# rplC (Large ribosomal subunit protein uL3) in Pseudomonas putida

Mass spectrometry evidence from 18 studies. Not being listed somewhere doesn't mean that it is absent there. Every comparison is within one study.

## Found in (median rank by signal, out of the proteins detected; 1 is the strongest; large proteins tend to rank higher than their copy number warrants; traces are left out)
* cultured cells [no. 35 of 2000 (17 studies, middle half 27 to 47)]

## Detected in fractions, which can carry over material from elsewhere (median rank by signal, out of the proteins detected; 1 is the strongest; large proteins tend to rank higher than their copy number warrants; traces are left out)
* cultured cells, membranes [no. 50 of 2400 (1 study)]

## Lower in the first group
* 2-aminoethylphosphonate as sole phosphorus source vs low phosphate, in membrane-enriched fraction of cultured Pseudomonas putida BIRD-1 ΔaepXVW mutant cells: 1.8-fold (n=3)
* acetate vs glucose as carbon source, in Pseudomonas putida KT2440 wild-type strain cultures: 1.6-fold (n=3)
* CRISPRi of PP_0813, PP_0815, PP_1317 vs control strain, in Pseudomonas putida KT2440 isoprenol-producing CRISPRi strains: 1.6-fold (n=3)
* CRISPRi PP_0368+PP_0751+PP_0812+PP_0815 vs control strain, in Pseudomonas putida KT2440 CRISPRi strains engineered for isoprenol production: 1.6-fold (n=3)
* CRISPRi PP_0368+PP_0812+PP_0813+PP_0815 vs control strain, in Pseudomonas putida KT2440 CRISPRi strains engineered for isoprenol production: 1.6-fold (n=3)
* CRISPRi PP_0368+PP_0812+PP_0815+PP_2136 vs control strain, in Pseudomonas putida KT2440 CRISPRi strains engineered for isoprenol production: 1.5-fold (n=3)
* CRISPRi PP_0812+PP_0815+PP_4189 vs control strain, in Pseudomonas putida KT2440 CRISPRi strains engineered for isoprenol production: 1.5-fold (n=3)
* CRISPRi PP_0813+PP_0814+PP_0815 vs control strain, in Pseudomonas putida KT2440 CRISPRi strains engineered for isoprenol production: 1.9-fold (n=3)
* 30 mM NaF vs no NaF in PP_3125 deletion, in Pseudomonas putida KT2440 cells in early exponential growth: 1.8-fold (n=3)